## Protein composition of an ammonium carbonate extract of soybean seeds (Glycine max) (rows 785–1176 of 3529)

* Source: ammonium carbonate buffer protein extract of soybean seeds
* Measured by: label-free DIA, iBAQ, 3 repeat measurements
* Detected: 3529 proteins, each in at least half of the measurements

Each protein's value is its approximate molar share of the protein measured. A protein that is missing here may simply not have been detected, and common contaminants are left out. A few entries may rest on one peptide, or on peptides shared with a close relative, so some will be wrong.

Gene or accession	Accession	Description	Abundance (ppm)
LOC100813735	I1JE12	Polyadenylate-binding protein	41
GLYMA_09G137200	A0A0R0I854	Tripeptidyl-peptidase 2	40
A0A0R0G7L1	A0A0R0G7L1	Bifunctional inhibitor/plant lipid transfer protein/seed storage helical domain-containing protein	40
GLYII-8	I1MB50	hydroxyacylglutathione hydrolase	40
I1N3U5	I1N3U5	Large ribosomal subunit protein uL5c	40
A0A0R0H183	A0A0R0H183	Coatomer subunit alpha	40
LOC100797925	I1KZW7	Pyrophosphate--fructose 6-phosphate 1-phosphotransferase subunit beta	40
I1J728	I1J728	UspA domain-containing protein	40
LOC100795872	A0A0R0EB56	Alpha/beta hydrolase fold-3 domain-containing protein	40
I1JIR8	I1JIR8	RRM domain-containing protein	40
I1KRD4	I1KRD4	PCI domain-containing protein	40
LOC100776777	A0A0R0GDY6	Acetyl-CoA C-acetyltransferase	40
LOC100788043	I1MRV6	Leghemoglobin reductase	40
LOC100784424	A0A0R0GZF0	Annexin	39
LOC100812707	A0A0R4J4D6	Uncharacterized protein	39
Gmppc2	I1KDL4	phosphoenolpyruvate carboxylase	39
LOC100786733	I1KGU0	40S ribosomal protein S12	39
LOC100809773	I1JAU2	Heat shock 70 kDa protein 8	39
I1NAI6	I1NAI6	Glutaredoxin-dependent peroxiredoxin	39
LOC100794687	I1KS98	UBA domain-containing protein	39
LOC100814676	I1LH18	Acetylornithine deacetylase	39
I1JTB8	I1JTB8	Glucose-6-phosphate isomerase	39
I1JED8	I1JED8	X8 domain-containing protein	39
LOC100787483	I1MP01	Glycosyltransferase	39
I1L759	I1L759	GDP-L-fucose synthase	39
C6TAN4	C6TAN4	protein-synthesizing GTPase	39
LOC100808526	I1J6K4	alpha-D-xyloside xylohydrolase	39
HIDH	Q5NUF3	2-hydroxyisoflavanone dehydratase	39
LOC100776812	I1J7M1	Non-specific lipid-transfer protein	39
LOC100812629	I1KV72	Uncharacterized protein	39
LOC100781379	I1KC56	Aspartyl aminopeptidase	39
A0A0R4J5H1	A0A0R4J5H1	Succinate-semialdehyde dehydrogenase	38
LOC100787440	A0A0R0GKM0	Xyloglucan endotransglucosylase/hydrolase	38
CYP34	A0A0R0HSJ5	Peptidyl-prolyl cis-trans isomerase	38
A0A0R0E6P5	A0A0R0E6P5	GST C-terminal domain-containing protein	38
LOC100811698	I1KGZ5	Signal recognition particle 54 kDa protein	38
LOC100819264	I1LEI9	D-3-phosphoglycerate dehydrogenase	38
LOC100527679	I1LVQ6	Ribulose bisphosphate carboxylase small subunit, chloroplastic	38
LOC100809656	I1LAX4	glutamate--tRNA ligase	38
LOC100803796	I1JPD4	Eukaryotic translation initiation factor 3 subunit A	38
LOC100776864	A0A0R0F1H5	NAD(P)-binding domain-containing protein	38
LOC100780806	A0A0R4J4R5	Uncharacterized protein	38
LOC102665439	I1LGX3	Uncharacterized protein	37
LOC100305539	C6SVJ8	DNA/RNA-binding protein Alba-like domain-containing protein	37
I1MCK2	I1MCK2	Aminotransferase class I/classII large domain-containing protein	37
I1KL66	I1KL66	methylmalonate-semialdehyde dehydrogenase (CoA acylating)	37
LOC100800029	I1KZW8	Plastid lipid-associated protein/fibrillin conserved domain-containing protein	37
LOC100782001	C6TNV4	Succinate--CoA ligase	37
LOC100799747	A0A0R4J669	Pyruvate kinase	37
LOC100777767	A0A0R4J626	Uncharacterized protein	37
A0A0R0EEE4	A0A0R0EEE4	HMA domain-containing protein	37
LOC100793768	I1LVH0	Probable quinone oxidoreductase	37
LOC100782933	I1N4C1	Uncharacterized protein	37
LOC100801791	I1J6Z7	NADP-dependent oxidoreductase domain-containing protein	37
SB100	A0A0R0K0U9	Chaperone protein ClpB1	37
GLXI	Q9ZS21	Lactoylglutathione lyase	36
I1L2H4	I1L2H4	Small ribosomal subunit protein uS7 domain-containing protein	36
LOC100817424	I1MKC8	Granule-bound starch synthase 1, chloroplastic/amyloplastic	36
C6SZI8	C6SZI8	small monomeric GTPase	36
LOC100499625	I1J8H1	Aconitate hydratase	36
A0A0R4J5U6	A0A0R4J5U6	Enoyl reductase (ER) domain-containing protein	36
LOC100799569	I1K5K8	Uncharacterized protein	36
A0A0R4J5B9	A0A0R4J5B9	Glutaredoxin-dependent peroxiredoxin	35
LOC100788271	A0A368UK73	Alanine--tRNA ligase	35
TUFA	Q43467	Elongation factor Tu, chloroplastic	35
E5RPJ6	E5RPJ6	pyruvate dehydrogenase (acetyl-transferring)	35
LOC100812875	I1LEV4	glutamine--tRNA ligase	35
LOC100781525	I1JT28	Tubulin beta chain	35
A0A0R0IK92	A0A0R0IK92	Lactoylglutathione lyase	35
C6SWV2	C6SWV2	V-type proton ATPase subunit G	35
I1LEI8	I1LEI8	S-methyl-5-thioribose kinase	35
I1LB65	I1LB65	Importin subunit alpha	35
K7M8Y1	K7M8Y1	Coatomer subunit beta'	34
I1JXP9	I1JXP9	Clp R domain-containing protein	34
LOC100804290	I1L6Y9	Alpha-galactosidase	34
LOC100776807	I1KXJ9	Eukaryotic translation initiation factor 3 subunit G	34
LEA-1	C6TLT7	Late-embryogenesis abundant protein 1	34
LOC100816488	I1K0G0	STI1 domain-containing protein	34
GLYMA_06G133300	K7KUV3	Cytochrome b5 heme-binding domain-containing protein	34
I1MR81	I1MR81	ATP-dependent (S)-NAD(P)H-hydrate dehydratase	34
SAc4	O65016	Actin 4	34
LOC100779711	I1JK05	Eukaryotic translation initiation factor 3 subunit B	34
LOC100799923	I1LV40	Enoyl reductase (ER) domain-containing protein	34
LOC100306318	C6SYW6	40S ribosomal protein S27	34
LOC100815330	A0A0R4J2P9	Cysteine synthase	34
LOC100794152	C6SXX2	Ubiquitin-like domain-containing protein	34
LOC100815670	C6T7H0	small monomeric GTPase	34
GLYMA_17G223300	A0A0R0FSB9	Uncharacterized protein	34
LOC100781806	A0A0R0ILV6	UDP-glucose 4-epimerase	34
LOC100814740	I1KJ35	Beta-glucosidase	34
LOC548028	Q9M507	3-oxoacyl-[acyl-carrier-protein] synthase I, chloroplastic	33
GLYMA_10G298000	A0A0R0I7Q2	CBM20 domain-containing protein	33
C6TGR3	C6TGR3	Longin domain-containing protein	33
rps2	Q2PMT2	Small ribosomal subunit protein uS2c	33
I1KB92	I1KB92	Alpha-galactosidase	33
C6SVM5	C6SVM5	Thioredoxin h1	33
LOC100791801	I1LJE2	Coatomer subunit gamma	33
LOC100794411	A0A0R0KGG4	peptidylprolyl isomerase	33
G6PDH2	F8SMC3	Glucose-6-phosphate 1-dehydrogenase	33
RPS6	B2BF98	40S ribosomal protein S6	33
I1LBV4	I1LBV4	Ubiquitin carboxyl-terminal hydrolase	33
CHI1B2	I1LFF1	Chalcone-flavonone isomerase family protein	33
A0A0R0H6W8	A0A0R0H6W8	Aquaporin PIP2-5	33
LOC100527293	C6T3W3	Large ribosomal subunit protein uL15/eL18 domain-containing protein	33
LOC100789977	K7K1P5	Tetratricopeptide repeat protein 38	33
A0A0R0FXY0	A0A0R0FXY0	Serine protease EDA2	33
LOC100788744	C6TJF3	Uncharacterized protein	33
LOC100816859	A0A0R0JFP2	non-specific serine/threonine protein kinase	33
lea-D-11	Q70EM0	Dehydrin	33
LOC100803241	A0A0R0LA35	NAD-dependent epimerase/dehydratase domain-containing protein	33
LOC100796669	I1JGB2	S-formylglutathione hydrolase	32
LOC100500451	I1MN74	Peptidyl-prolyl cis-trans isomerase	32
A0A0R0H0C1	A0A0R0H0C1	Peptidyl-prolyl cis-trans isomerase	32
A0A0R4J629	A0A0R4J629	Tonoplast intrinsic protein	32
GF14B	A0A0R0K6A7	14-3-3 protein SGF14b	32
A0A0R0JGK7	A0A0R0JGK7	SHSP domain-containing protein	32
LOC100800510	I1MIA8	EF-hand domain-containing protein	32
A0A0R0KL80	A0A0R0KL80	1,4-alpha-glucan-branching enzyme 1, chloroplastic/amyloplastic	32
I1JRW5	I1JRW5	Eukaryotic translation initiation factor 4C	32
LOC100786978	I1JDR2	2-oxoglutarate dehydrogenase, mitochondrial	32
LOC100790425	I1K5H2	26S proteasome non-ATPase regulatory subunit 1 homolog	32
LOC100806292	K7KHJ7	RRM domain-containing protein	32
LOC100778892	I1K775	glucan endo-1,3-beta-D-glucosidase	31
LOC100783902	I1KC70	Glyceraldehyde-3-phosphate dehydrogenase	31
LOC547752	I1NAI7	phosphopyruvate hydratase	31
LOC100809546	I1LYA4	Eukaryotic translation initiation factor 3 subunit K	31
CCS	Q9BBU5	Superoxide dismutase copper chaperone	31
A0A0R4J4X3	A0A0R4J4X3	Cysteine proteinase inhibitor	31
C6SVI7	C6SVI7	Embryo-specific protein ATS3B	31
LOC100801236	I1MPT8	Large ribosomal subunit protein uL6c	31
LOC100809242	C6TFW8	Heme-binding protein 2-like	31
LOC100811024	C6TGW1	Reticulon-like protein	31
LOC100500267	C6T172	Uncharacterized protein	31
A0A0R0ITT9	A0A0R0ITT9	6,7-dimethyl-8-ribityllumazine synthase	31
LOC100787131	I1KYT6	RuvB-like helicase	31
LOC100814766	I1KYK0	FAS1 domain-containing protein	31
C6TK38	C6TK38	Methanethiol oxidase	31
LOC100788278	I1LN34	Methanethiol oxidase	31
LOC100798222	I1MEH7	DUF3700 domain-containing protein	30
LOC100787885	I1LA46	EF-hand domain-containing protein	30
GLYII-6	I1M2S7	persulfide dioxygenase	30
rps7-A	P07135	Small ribosomal subunit protein uS7cz/uS7cy	30
LOC100812325	I1LBY6	UBX domain-containing protein	30
LOC100789789	I1KYU6	Alpha-1,4 glucan phosphorylase	30
LOC100800967	C6TFY7	Protein groES	30
I1N7P3	I1N7P3	ribulose-phosphate 3-epimerase	30
LOC100783650	A0A0R0EW30	26S proteasome regulatory subunit 6B homolog	30
C6T0W7	C6T0W7	CXXC motif containing zinc binding protein	30
GLYMA_17G083700	I1MTB5	phenylalanine--tRNA ligase	30
LOC547725	I1JRF2	Branched-chain-amino-acid aminotransferase-like protein 1	30
SIR	I1LIJ6	Sulfite reductase [ferredoxin], chloroplastic	30
I1JHA4	I1JHA4	Acyl-coenzyme A thioesterase 13	30
LOC100803230	I1MRT3	Galactokinase	30
LOC100784101	I1MJL6	Large ribosomal subunit protein uL6 N-terminal domain-containing protein	30
PM37	Q9SWB5	Seed maturation protein PM37	30
A0A0R0FDV1	A0A0R0FDV1	4-hydroxy-4-methyl-2-oxoglutarate aldolase	30
LOC100789509	C6TDZ0	Glutamate dehydrogenase	30
I1KNS9	I1KNS9	Elongation factor 1-gamma	30
I1JWT8	I1JWT8	Expansin	30
LOC100809400	C6TI51	NADP-dependent oxidoreductase domain-containing protein	29
LOC100785914	I1MUT2	STI1 domain-containing protein	29
LOC100499864	C6SXJ2	HTH cro/C1-type domain-containing protein	29
LOC100783843	I1N859	Ricin B lectin domain-containing protein	29
LOC100527770	C6T5C9	Stress-response A/B barrel domain-containing protein	29
LOC100808144	I1KMS6	Uncharacterized protein	29
LOC100813286	I1K3R6	Methanethiol oxidase	29
C6SVH4	C6SVH4	Single-stranded DNA binding protein Ssb-like OB fold domain-containing protein	29
LOC100806808	I1NAH1	Uncharacterized protein	29
LOC100306095	I1M1B6	Acyl carrier protein	29
LOC100820540	I1NF29	Prolyl endopeptidase	29
C6T0U9	C6T0U9	DUF538 domain-containing protein	29
C6TA31	C6TA31	Aldose 1-epimerase	29
LOC100789811	K7MJN5	Lysine--tRNA ligase	29
LOC100790762	I1LNP4	Enoyl reductase (ER) domain-containing protein	29
GLYMA_05G214000	A0A0R0K737	6-phosphogluconate dehydrogenase, decarboxylating	29
I1NJA3	I1NJA3	2-isopropylmalate synthase	29
LOC100816486	I1K6T4	Signal recognition particle subunit SRP68	29
LOC100306401	C6SZ81	60S ribosomal protein L32-1	29
I1JAH7	I1JAH7	Importin N-terminal domain-containing protein	29
LOC100775188	K7K578	Glutamate--cysteine ligase	29
LOC100780778	I1JML1	ATP synthase subunit delta', mitochondrial	29
LOC100817317	I1LK48	RRM domain-containing protein	28
LOC100793930	I1LTQ5	AP-2 complex subunit alpha	28
LOC100786786	A0A0R0ICF9	Pectinesterase	28
LOC100819486	C6TL41	Eukaryotic translation initiation factor 3 subunit I	28
A0A0R0L4C1	A0A0R0L4C1	14-3-3 protein SGF14g	28
LOC100799817	I1KYX0	Uncharacterized protein	28
LOC100817491	I1JPZ4	Uncharacterized protein	28
LOC100805249	K7KNG2	phenylalanine--tRNA ligase	28
GLYMA_10G019600	A0A0R0HN41	Heat shock factor binding protein	28
LOC100782213	I1LFG6	Formate--tetrahydrofolate ligase	28
LOC100806710	A0A0R0GHB3	Uncharacterized protein	28
GLYMA_15G167400	K7MBV6	Ribosomal protein L30 ferredoxin-like fold domain-containing protein	28
LOC100776184	I1NG28	EGF-like domain-containing protein	28
LOC100813474	C6TG81	Clathrin light chain	28
A0A0R4J5C6	A0A0R4J5C6	Glutaredoxin domain-containing protein	28
LOC100792708	I1NDC6	Glycine cleavage system H protein	28
I1M7M5	I1M7M5	indole-3-glycerol-phosphate synthase	28
I1JJB5	I1JJB5	dihydrolipoyllysine-residue succinyltransferase	28
LOC100809972	I1L456	Aldose 1-epimerase	28
GLYMA_11G150300	A0A0R0HTQ0	Dirigent protein	27
LOC100811797	C6TC72	Eukaryotic translation initiation factor 3 subunit F	27
LOC100803020	I1J8V9	Succinate dehydrogenase [ubiquinone] flavoprotein subunit, mitochondrial	27
A0A0R0HDX9	A0A0R0HDX9	Isopropylmalate dehydrogenase-like domain-containing protein	27
GLYMA_17G243600	A0A0R0FHZ8	Succinate dehydrogenase subunit 5, mitochondrial	27
LOC100784882	A0A0R0FDT6	UDP-arabinopyranose mutase	27
A0A0R0LJG5	A0A0R0LJG5	leucine--tRNA ligase	27
LOC100809706	A0A0R0ENW6	Peptidase A1 domain-containing protein	27
LOC100806083	K7MR44	Serine/threonine-protein phosphatase 5	27
LOC100800889	I1KYX2	Uncharacterized protein	27
A0A0R0EK65	A0A0R0EK65	Eukaryotic translation initiation factor 3 subunit M	27
I1KQC4	I1KQC4	Prefoldin subunit 6	27
LOC100808861	I1KW97	TMEM205-like domain-containing protein	27
A0A0R0GHQ9	A0A0R0GHQ9	Rhodanese domain-containing protein	27
C6SXM9	C6SXM9	ATP synthase subunit epsilon, mitochondrial	27
I1J8K2	I1J8K2	26S proteasome non-ATPase regulatory subunit 4 homolog	27
LOC100783766	I1MNX4	Glutathione reductase	27
A0A0R0G0X8	A0A0R0G0X8	RRM domain-containing protein	27
I1M6Z4	I1M6Z4	4-hydroxyphenylpyruvate dioxygenase	27
I1K6C1	I1K6C1	V-type proton ATPase subunit E	26
VSP25/VSPA	P10742	Stem 31 kDa glycoprotein	26
GLYMA_09G083000	I1L214	Uncharacterized protein	26
LOC100814417	I1KVR6	Coatomer subunit beta	26
LOC100819768	C6T8C4	Phosphomannomutase	26
A0A0R0K4Z5	A0A0R0K4Z5	argininosuccinate synthase	26
LOC100785976	I1JYI8	Uncharacterized protein	26
A0A0R0JRI4	A0A0R0JRI4	Uncharacterized protein	26
LOC100781676	I1LFG4	transketolase	26
LOC100807452	K7MIH4	Cytochrome b5 heme-binding domain-containing protein	26
LOC100813170	C6T968	40S ribosomal protein S8	26
A0A0R0K0R3	A0A0R0K0R3	Small nuclear ribonucleoprotein Sm D2	26
LOC100789705	I1NFS4	ATP synthase subunit beta	26
I1L1H6	I1L1H6	Translation machinery-associated protein 22	26
LOC100809535	K7KRK6	Histidine--tRNA ligase, cytoplasmic	26
Q07502	Q07502	Defensin-like protein	26
A0A0R0FEM3	A0A0R0FEM3	glucan endo-1,3-beta-D-glucosidase	26
LOC100814039	I1ME25	Heat shock 70 kDa protein, mitochondrial	26
LOC100807451	A0A0R4J5J8	Fructose-1,6-bisphosphatase, cytosolic	26
I1JI22	I1JI22	mannose-1-phosphate guanylyltransferase	26
I1K037	I1K037	Histone deacetylase	26
LOC100305556	C6SVM3	60S ribosomal protein L22-2	26
LOC100813467	I1K843	PRISE-like Rossmann-fold domain-containing protein	26
LOC100817414	I1KQZ7	5-oxoprolinase	26
LOC100800787	I1NC93	EF-hand domain-containing protein	26
LOC100817449	I1L2I7	Serine/threonine-protein phosphatase	26
I1JV38	I1JV38	Glucose-6-phosphate isomerase	25
A0A0R0EJA3	A0A0R0EJA3	Calreticulin	25
I1JC73	I1JC73	Large ribosomal subunit protein uL15/eL18 domain-containing protein	25
DHAR3	C6TGU0	DHAR class glutathione S-transferase	25
C6TMG0	C6TMG0	Inositol-1-monophosphatase	25
LOC100780895	K7K4G2	Cupin type-1 domain-containing protein	25
B6EBD7	B6EBD7	Heat shock protein 90-1	25
LOC100816200	I1MQT7	Cullin-associated NEDD8-dissociated protein 1	25
LOC100306384	C6SZ55	Protein groES	25
I1LBE7	I1LBE7	phosphoribosylamine--glycine ligase	25
A0A0R0H092	A0A0R0H092	methionine--tRNA ligase	25
LOC100809066	C6TIN6	Ubiquitin receptor RAD23	25
A0A368UKI2	A0A368UKI2	CAP-Gly domain-containing protein	25
LOC100500302	I1M6R4	Uncharacterized protein	25
I1NJE8	I1NJE8	Peptidyl-prolyl cis-trans isomerase	25
I1L8Z3	I1L8Z3	Cell division cycle protein 48 homolog	25
LOC100500660	C6T2E5	GRAM domain-containing protein	25
I1JR44	I1JR44	DUF538 family protein	25
A0A0R0FZY1	A0A0R0FZY1	Sugar phosphate transporter domain-containing protein	25
CAT1	P29756	Catalase-1/2	24
LOC100777508	I1MKY2	DUF639 domain-containing protein	24
I1JUU1	I1JUU1	Stress-response A/B barrel domain-containing protein	24
I1K7F5	I1K7F5	Uncharacterized protein	24
LOC100782717	I1MXD1	K Homology domain-containing protein	24
LOC100796475	I1L3Z2	Glutamate decarboxylase	24
LOC100818152	C6TE76	Phospholipase/carboxylesterase/thioesterase domain-containing protein	24
LOC100809292	I1LIK8	isoleucine--tRNA ligase	24
I1N8P5	I1N8P5	Tubulin beta chain	24
LOC100791657	I1NJ30	Large ribosomal subunit protein uL15/eL18 domain-containing protein	24
GLYMA_16G013900	I1MK72	alanine transaminase	24
LOC100804561	I1M307	Bulb-type lectin domain-containing protein	24
A0A0R0HBQ2	A0A0R0HBQ2	Uncharacterized protein	24
A0A368UH27	A0A368UH27	Glucose-1-phosphate adenylyltransferase	24
LOC100815533	I1N0Y1	Imidazole glycerol phosphate synthase hisHF	23
LOC100784533	I1LDP2	DUF7733 domain-containing protein	23
A0A0R0EDW0	A0A0R0EDW0	phosphoglucomutase (alpha-D-glucose-1,6-bisphosphate-dependent)	23
LOC100790380	I1JMQ2	Large ribosomal subunit protein uL4c	23
CHI4B	A0A0R4J387	Chalcone-flavonone isomerase family protein	23
I1JFW6	I1JFW6	Small ribosomal subunit protein uS7 domain-containing protein	23
I1MLU4	I1MLU4	RRM domain-containing protein	23
LOC100306184	C6SYC1	ATP synthase subunit d, mitochondrial	23
LOC100778091	I1N1X2	RNA helicase	23
LOC100802385	I1LJ15	Senescence domain-containing protein	23
GLYMA_03G098900	I1JMF7	Enoyl reductase (ER) domain-containing protein	23
GLYMA_18G036300	I1MZA8	phosphoribosylformylglycinamidine synthase	23
ALDH18B2	I1JI26	Delta-1-pyrroline-5-carboxylate synthase	23
LOC100776762	I1KCD7	Cell division cycle protein 48 homolog	23
I1JZH5	I1JZH5	Uncharacterized protein	23
LOC100787700	A0A0R0I177	monodehydroascorbate reductase (NADH)	23
LOC100806837	A0A0R4J654	Coatomer subunit delta	23
LOC100500215	C6T107	Tubulin-specific chaperone A	23
I1LY74	I1LY74	DUF985 domain-containing protein	23
A0A0R0F1L5	A0A0R0F1L5	Tropinone reductase I	23
LOC100784442	I1M8P0	Polyadenylate-binding protein	23
LOC100785544	I1KY80	Uncharacterized protein	23
LOC100798307	A0A0R0KKU3	Uncharacterized protein	23
GLYMA_01G130400	A0A0R0LA89	T-complex protein 1 subunit eta	23
LOC100799440	I1KIV5	Phosphatase PP2A regulatory subunit A/Splicing factor 3B subunit 1-like HEAT repeat domain-containing protein	23
LOC100784412	I1K5F2	Tr-type G domain-containing protein	23
C6TGQ0	C6TGQ0	C2H2-type domain-containing protein	23
A0A0R0GJB9	A0A0R0GJB9	Histone H2A	22
LOC100819867	K7M387	Carbamoyl phosphate synthase arginine-specific large chain, chloroplastic	22
A0A0R0HW29	A0A0R0HW29	Malate dehydrogenase	22
A0A0R0KF64	A0A0R0KF64	Acyl-CoA oxidase	22
C6SX76	C6SX76	SUI1 domain-containing protein	22
LOC100790371	I1LCQ1	Pyruvate kinase	22
LOC100799903	I1NB78	soluble epoxide hydrolase	22
GSTF7	I1L7W8	glutathione transferase	22
A0A0R0L4P4	A0A0R0L4P4	Uncharacterized protein	22
LOC100799568	I1K441	Cyclic phosphodiesterase	22
LOC100785630	I1LQV6	Protein disulfide-isomerase	22
LOC100784701	I1LCN7	Coatomer subunit alpha	22
LOC100781584	I1MBN8	2-hydroxyacyl-CoA lyase	22
LOC100791446	I1N8M4	NAC-A/B domain-containing protein	22
LOC100811840	I1K4S0	ATP synthase 24 kDa subunit, mitochondrial	22
A0A0R0KW32	A0A0R0KW32	Uncharacterized protein	22
C4T848	C4T848	protein disulfide-isomerase	22
LOC100807846	K7LIQ6	HP domain-containing protein	22
LOC100784222	I1NF56	Prefoldin subunit 5	21
LOC100809547	I1LYU9	Arginine biosynthesis bifunctional protein ArgJ, chloroplastic	21
I1K0B3	I1K0B3	Ubiquitin-like modifier-activating enzyme 5	21
LOC100813799	C6TKE3	CS domain-containing protein	21
P49045	P49045	Vacuolar-processing enzyme	21
LOC100791259	I1JMQ3	Hyaluronan/mRNA-binding protein domain-containing protein	21
LOC100799849	I1L008	Inositol-1-monophosphatase	21
C6TA28	C6TA28	Nucleoside diphosphate kinase	21
IMPDH1	I1MJD7	Inosine-5'-monophosphate dehydrogenase	21
A0A0R0EHQ4	A0A0R0EHQ4	6-phosphogluconate dehydrogenase, decarboxylating	21
A0A0R0KP44	A0A0R0KP44	Trafficking protein particle complex subunit 6B	21
LOC100786832	C6TA11	diaminopimelate decarboxylase	21
LOC100800990	I1NFB9	Diphosphomevalonate decarboxylase	21
LOC100787481	A0A0R0IPI1	Ubiquitin carboxyl-terminal hydrolase	21
I1KRI6	I1KRI6	Thioredoxin domain-containing protein	21
C6T491	C6T491	Uncharacterized protein	21
LOC100817922	A0A0R4J3P1	Glutamine synthetase	21
I1L9B1	I1L9B1	Lysine--tRNA ligase	21
C6T460	C6T460	glutathione transferase	21
LOC100777228	C6T960	Uncharacterized protein	21
LOC100787986	A0A0R4J3P8	ERBB-3 BINDING PROTEIN 1	21
C6T5V2	C6T5V2	Cystatin domain-containing protein	21
C6SY82	C6SY82	Eukaryotic translation initiation factor 5A	21
LOC100798328	C6T8V8	Branched-chain-amino-acid aminotransferase	21
LOC100778178	I1KHA2	OBG-type G domain-containing protein	21
I1MZ01	I1MZ01	S1 motif domain-containing protein	21
GLYMA_12G221100	I1LUX6	Purple acid phosphatase	21
LOC100819556	I1KTM3	ADP/ATP translocase	21
LOC100787580	I1LRU3	Beta-amylase	21
A0A0R0EY92	A0A0R0EY92	NAD-dependent epimerase/dehydratase domain-containing protein	21
LOC100819533	I1KJR2	arginine--tRNA ligase	21
C6THW8	C6THW8	DUF3700 domain-containing protein	21
LOC100499952	I1LB97	60S ribosomal protein L22-2	20
I1JXQ3	I1JXQ3	Fibrillarin	20
I1LKZ0	I1LKZ0	Large ribosomal subunit protein bL9c	20
C6TJB7	C6TJB7	Uncharacterized protein	20
GLYMA_16G023700	K7MET7	Importin N-terminal domain-containing protein	20
LOC100780375	A0A0R0I9G1	Uncharacterized protein	20
OLEO1	A0A0R0EDR0	Oleosin 1	20
LOC100812757	I1LVZ8	Fibronectin type III-like domain-containing protein	20
LOC100795994	I1L8A9	H15 domain-containing protein	20
I1K1F4	I1K1F4	NADH-cytochrome b5 reductase	20
ERD15	I1JIC4	Protein EARLY RESPONSIVE TO DEHYDRATION 15	20
LOC100811003	I1KQV7	Heat shock 70 kDa protein, mitochondrial	20
LOC100799214	K7N347	Phosphatidylinositol-3,4,5-trisphosphate 3-phosphatase	20
LOC100818031	I1N5P1	UspA domain-containing protein	20
GLYMA_08G223200	K7L852	RRM domain-containing protein	20
LOC100813145	A0A0R0J536	Fe2OG dioxygenase domain-containing protein	20
SS	P13708	Sucrose synthase	20
C6TL94	C6TL94	Uncharacterized protein	20
LOC100802510	I1MUZ3	Bifunctional inhibitor/plant lipid transfer protein/seed storage helical domain-containing protein	20
PDIS-2	E3W9C1	protein disulfide-isomerase	20
C6TJP4	C6TJP4	ERBB-3 BINDING PROTEIN 1	20
LOC100798150	I1JXQ5	Alpha-mannosidase	20
Q39816	Q39816	7S storage protein alpha subunit	20
A0A0R0GE22	A0A0R0GE22	Bet v I/Major latex protein domain-containing protein	20
UGD1	Q96558	UDP-glucose 6-dehydrogenase 1	20
A0A0R0KE60	A0A0R0KE60	Uncharacterized protein	20
GLYMA_13G144800	I1LZ92	Adenosine kinase	20
LOC100784059	I1K0C8	UBX domain-containing protein	20
LOC100170736	I1KRU6	(S)-2-hydroxy-acid oxidase	20
LOC100811253	I1JIH4	protein disulfide-isomerase	20
I1MH05	I1MH05	Gelsolin-like domain-containing protein	20
LOC100785537	K7L7D2	Nitronate monooxygenase domain-containing protein	20
LOC100805725	K7LI90	Alpha-N-acetylglucosaminidase	20
A0A0R0GAK0	A0A0R0GAK0	Uncharacterized protein	19
LOC100803170	I1ME83	Ubiquitin thioesterase	19
A0A0R0J693	A0A0R0J693	Thioredoxin domain-containing protein	19
LOC547645	Q8LJW0	40S ribosomal protein S4	19